**Ighv5-12 – Immunoglobulin heavy variable 5-12, Mus musculus**

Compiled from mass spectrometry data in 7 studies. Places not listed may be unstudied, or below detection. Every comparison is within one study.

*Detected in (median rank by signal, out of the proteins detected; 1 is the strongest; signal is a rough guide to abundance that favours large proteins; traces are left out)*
• bloodstream-form parasites (Trypanosoma brucei brucei with Mus musculus)  rank 980 of 5300 (1 study)
• cerebrospinal fluid  rank 690 of 1900 (2 studies, 440 to 940)
• thoracic aorta  rank 2300 of 7900 (1 study)
• colon  rank 3600 of 7500 (1 study)
• spleen  rank 5300 of 8300 (1 study)

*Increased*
• 12 days after Trypanosoma brucei brucei infection vs before infection, in haptoglobin-knockout mice, in blood plasma of haptoglobin-knockout mice: 13-fold (n=3)

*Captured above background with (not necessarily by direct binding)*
• anti-Z-AAT immunoprecipitation in PiZ mice vs in wild-type mice, in anti-human alpha-1 antitrypsin immunoprecipitates from livers of male C57BL/6J mice: 3.2-fold (n=4)